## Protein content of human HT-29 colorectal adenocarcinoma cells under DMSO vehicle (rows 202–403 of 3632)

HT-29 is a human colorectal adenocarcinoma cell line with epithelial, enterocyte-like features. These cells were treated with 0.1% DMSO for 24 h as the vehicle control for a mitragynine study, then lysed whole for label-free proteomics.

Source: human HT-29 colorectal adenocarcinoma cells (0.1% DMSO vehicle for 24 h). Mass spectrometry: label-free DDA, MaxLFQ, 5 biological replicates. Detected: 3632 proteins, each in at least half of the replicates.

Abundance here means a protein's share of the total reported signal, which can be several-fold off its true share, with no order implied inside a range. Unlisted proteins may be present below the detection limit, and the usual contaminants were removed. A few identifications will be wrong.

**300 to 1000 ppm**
Gene,Protein name
ABCD3,ATP-binding cassette sub-family D member 3
ABHD12,Lysophosphatidylserine lipase ABHD12
ACADVL,"Very long-chain specific acyl-CoA dehydrogenase, mitochondrial"
ACLY,ATP-citrate synthase
ACTN4,Alpha-actinin-4
AHNAK,Neuroblast differentiation-associated protein AHNAK
AIFM1,"Apoptosis-inducing factor 1, mitochondrial"
ANXA5,Annexin A5
ARF3,ADP-ribosylation factor 3
ARPC3,Actin-related protein 2/3 complex subunit 3
ATP1A1,Sodium/potassium-transporting ATPase subunit alpha-1
ATP2A2,Sarcoplasmic/endoplasmic reticulum calcium ATPase 2
ATP5F1C,"ATP synthase F(1) complex subunit gamma, mitochondrial"
ATP5ME,"ATP synthase F(0) complex subunit e, mitochondrial"
BRIX1,Ribosome biogenesis protein BRX1 homolog
CAT,Catalase
CCT7,T-complex protein 1 subunit eta
CERS2,Ceramide synthase 2
CLIC1,Chloride intracellular channel protein 1
CSNK2A1,Casein kinase II subunit alpha
DAD1,Dolichyl-diphosphooligosaccharide--protein glycosyltransferase subunit DAD1
DDX18,ATP-dependent RNA helicase DDX18
DDX21,Nucleolar RNA helicase 2
DEK,Protein DEK
DERL1,Derlin-1
EEF2,Elongation factor 2
EIF2S3,Eukaryotic translation initiation factor 2 subunit 3
EIF5A,Eukaryotic translation initiation factor 5A-1
ELOVL1,Very long chain fatty acid elongase 1
ERMP1,Endoplasmic reticulum metallopeptidase 1
ETFA,"Electron transfer flavoprotein subunit alpha, mitochondrial"
FASN,Fatty acid synthase
G3BP1,Ras GTPase-activating protein-binding protein 1
GNB2,Guanine nucleotide-binding protein G(I)/G(S)/G(T) subunit beta-2
H1-10,Histone H1.10
H1-3,Histone H1.3
H2AX,Histone H2AX
HADH,"Hydroxyacyl-coenzyme A dehydrogenase, mitochondrial"
HADHA,"Trifunctional enzyme subunit alpha, mitochondrial"
HADHB,"Trifunctional enzyme subunit beta, mitochondrial"
HNRNPF,Heterogeneous nuclear ribonucleoprotein F
HNRNPH3,Heterogeneous nuclear ribonucleoprotein H3
HNRNPL,Heterogeneous nuclear ribonucleoprotein L
HNRNPR,Heterogeneous nuclear ribonucleoprotein R
HNRNPUL2,Heterogeneous nuclear ribonucleoprotein U-like protein 2
HSD17B12,Very-long-chain 3-oxoacyl-CoA reductase
HSD17B4,Peroxisomal multifunctional enzyme type 2
HSP90B1,Endoplasmin
HSPA1A,Heat shock 70 kDa protein 1A
HSPA8,Heat shock cognate 71 kDa protein
HSPA9,"Stress-70 protein, mitochondrial"
HSPB1,Heat shock protein beta-1
ILF3,Interleukin enhancer-binding factor 3
ITPR3,"Inositol 1,4,5-trisphosphate-gated calcium channel ITPR3"
LBR,Delta(14)-sterol reductase LBR
LETM1,Mitochondrial proton/calcium exchanger protein
LRRC59,Leucine-rich repeat-containing protein 59
MARCKSL1,MARCKS-related protein
MFSD10,Major facilitator superfamily domain-containing protein 10
MGST1,Microsomal glutathione S-transferase 1
MLEC,Malectin
MOGS,Mannosyl-oligosaccharide glucosidase
MRPL2,Large ribosomal subunit protein uL2m
MRPL23,Large ribosomal subunit protein uL23m
MRTO4,mRNA turnover protein 4 homolog
MYH9,Myosin-9
MYO1C,Unconventional myosin-Ic
NAP1L1,Nucleosome assembly protein 1 like 1
NDUFA5,NADH dehydrogenase [ubiquinone] 1 alpha subcomplex subunit 5
NDUFB5,"NADH dehydrogenase [ubiquinone] 1 beta subcomplex subunit 5, mitochondrial"
NDUFB9,NADH dehydrogenase [ubiquinone] 1 beta subcomplex subunit 9
NIPSNAP1,Protein NipSnap homolog 1
NONO,Non-POU domain-containing octamer-binding protein
NQO1,NAD(P)H dehydrogenase [quinone] 1
OSTC,Oligosaccharyltransferase complex subunit OSTC
PABPC1,Polyadenylate-binding protein 1
PARK7,Parkinson disease protein 7
PCBP2,Poly(rC)-binding protein 2
PGK1,Phosphoglycerate kinase 1
PHB1,Prohibitin 1
PRDX1,Peroxiredoxin-1
PRDX3,"Thioredoxin-dependent peroxide reductase, mitochondrial"
PRDX6,Peroxiredoxin-6
PRKDC,DNA-dependent protein kinase catalytic subunit
PRPF8,Pre-mRNA-processing-splicing factor 8
PSMB1,Proteasome subunit beta type-1
PTRH2,"Peptidyl-tRNA hydrolase 2, mitochondrial"
PYGB,"Glycogen phosphorylase, brain form"
RAB5C,Ras-related protein Rab-5C
RAP1B,Ras-related protein Rap-1b
RBMX,"RNA-binding motif protein, X chromosome"
RCC1,Regulator of chromosome condensation
RPL11,Large ribosomal subunit protein uL5
RPL12,Large ribosomal subunit protein uL11
RPL23,Large ribosomal subunit protein uL14
RPL36,Large ribosomal subunit protein eL36
RPL38,Large ribosomal subunit protein eL38
RPLP0,Large ribosomal subunit protein uL10
RPN2,Dolichyl-diphosphooligosaccharide--protein glycosyltransferase subunit 2
RPS20,Small ribosomal subunit protein uS10
RPS21,Small ribosomal subunit protein eS21
RPS27,Small ribosomal subunit protein eS27
RPSA,Small ribosomal subunit protein uS2
S100A4,Protein S100-A4
SEC61A1,Protein transport protein Sec61 subunit alpha isoform 1
SFPQ,"Splicing factor, proline- and glutamine-rich"
SFXN1,Sideroflexin-1
SLIRP,"SRA stem-loop-interacting RNA-binding protein, mitochondrial"
SNRNP70,U1 small nuclear ribonucleoprotein 70 kDa
SNRPGP15,Putative small nuclear ribonucleoprotein G-like protein 15
SPCS1,Signal peptidase complex subunit 1
SQLE,Squalene monooxygenase
SQOR,"Sulfide:quinone oxidoreductase, mitochondrial"
SRSF10,Serine/arginine-rich splicing factor 10
SRSF2,Serine/arginine-rich splicing factor 2
SRSF6,Serine/arginine-rich splicing factor 6
SSBP1,"Single-stranded DNA-binding protein, mitochondrial"
SSR4,Translocon-associated protein subunit delta
SUB1,Activated RNA polymerase II transcriptional coactivator p15
SYNCRIP,Heterogeneous nuclear ribonucleoprotein Q
TAF15,TATA-binding protein-associated factor 2N
TAGLN2,Transgelin-2
TKT,Transketolase
TMED10,Transmembrane emp24 domain-containing protein 10
TMED2,Transmembrane emp24 domain-containing protein 2
TMEM43,Transmembrane protein 43
TMPO,"Lamina-associated polypeptide 2, isoforms beta/gamma"
TMX2,Thioredoxin-related transmembrane protein 2
TOMM40,Mitochondrial import receptor subunit TOM40 homolog
TRA2B,Transformer-2 protein homolog beta
U2AF1,Splicing factor U2AF 35 kDa subunit
VAPB,Vesicle-associated membrane protein-associated protein B/C
VDAC2,Non-selective voltage-gated ion channel VDAC2
XRCC6,X-ray repair cross-complementing protein 6

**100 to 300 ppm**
Gene,Protein
A0A384MTZ1,"Cytochrome b-c1 complex subunit Rieske, mitochondrial"
ACSL4,Long-chain-fatty-acid--CoA ligase 4
ACSL5,Long-chain-fatty-acid--CoA ligase 5
AKR1C3,Aldo-keto reductase family 1 member C3
ALDH18A1,Delta-1-pyrroline-5-carboxylate synthase
ALDH1A1,Aldehyde dehydrogenase 1A1
ALDH3A2,Aldehyde dehydrogenase family 3 member A2
ALDOA,Fructose-bisphosphate aldolase A
AP2M1,AP-2 complex subunit mu
APEX1,DNA repair nuclease/redox regulator APEX1
APMAP,Adipocyte plasma membrane-associated protein
ATAD3A,ATPase family AAA domain-containing protein 3A
B4DLN1,Mitochondrial dicarboxylate carrier
CBX3,Chromobox protein homolog 3
CHMP4B,Charged multivesicular body protein 4b
COX5B,"Cytochrome c oxidase subunit 5B, mitochondrial"
COX7A2,"Cytochrome c oxidase subunit 7A2, mitochondrial"
CTNND1,Catenin delta-1
CYB5B,Cytochrome b5 type B
DDX3X,ATP-dependent RNA helicase DDX3X
EIF3A,Eukaryotic translation initiation factor 3 subunit A
EIF4A3,Eukaryotic initiation factor 4A-III
ERH,Enhancer of rudimentary homolog
ETFB,Electron transfer flavoprotein subunit beta
EWSR1,RNA-binding protein EWS
EZR,Ezrin
G6PD,Glucose-6-phosphate 1-dehydrogenase
GHITM,Growth hormone-inducible transmembrane protein
HM13,Signal peptide peptidase
HNRNPH1,Heterogeneous nuclear ribonucleoprotein H
HNRNPM,Heterogeneous nuclear ribonucleoprotein M
HNRNPUL1,Heterogeneous nuclear ribonucleoprotein U-like protein 1
HP1BP3,Heterochromatin protein 1-binding protein 3
KDELR2,ER lumen protein-retaining receptor 2
KRT19,"Keratin, type I cytoskeletal 19"
LMNB1,Lamin-B1
MRPL15,Large ribosomal subunit protein uL15m
MRPL3,Large ribosomal subunit protein uL3m
MRPS34,Small ribosomal subunit protein mS34
MRPS5,Small ribosomal subunit protein uS5m
MYADM,Myeloid-associated differentiation marker
MYBBP1A,Myb-binding protein 1A
MYL6,Myosin light polypeptide 6
NDUFA10,"NADH dehydrogenase [ubiquinone] 1 alpha subcomplex subunit 10, mitochondrial"
PARP1,Poly [ADP-ribose] polymerase 1
PDCD6,Programmed cell death protein 6
PTDSS1,Phosphatidylserine synthase 1
RAB2A,Ras-related protein Rab-2A
RBM39,RNA-binding protein 39
RHOA,Transforming protein RhoA
RPLP2,Large ribosomal subunit protein P2
S100P,Protein S100-P
SCAMP2,Secretory carrier-associated membrane protein 2
SHMT2,"Serine hydroxymethyltransferase, mitochondrial"
SLC25A11,Mitochondrial 2-oxoglutarate/malate carrier protein
SLC27A2,Long-chain fatty acid transport protein 2
SND1,Staphylococcal nuclease domain-containing protein 1
SNRPA,U1 small nuclear ribonucleoprotein A
SRP9,Signal recognition particle 9 kDa protein
SRSF1,Serine/arginine-rich splicing factor 1
SSRP1,FACT complex subunit SSRP1
STRBP,Spermatid perinuclear RNA-binding protein
TMEM109,Voltage-gated monoatomic cation channel TMEM109
TMEM33,Transmembrane protein 33
TXNDC5,Thioredoxin domain-containing protein 5
UQCRC1,"Cytochrome b-c1 complex subunit 1, mitochondrial"
VDAC1,Non-selective voltage-gated ion channel VDAC1
ZMPSTE24,CAAX prenyl protease 1 homolog